## vdac2 (Outer mitochondrial membrane protein porin) in Zea mays

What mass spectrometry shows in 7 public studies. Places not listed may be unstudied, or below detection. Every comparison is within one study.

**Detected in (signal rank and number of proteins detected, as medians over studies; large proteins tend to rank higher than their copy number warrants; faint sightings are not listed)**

• root (Zea mays with Herbaspirillum seropedicae) [no. 140 of 1000 (1 study)]
• root [no. 230 of 1000 (5 studies, 120 to 640)]
• leaf [no. 380 of 1500 (3 studies, 370 to 730)]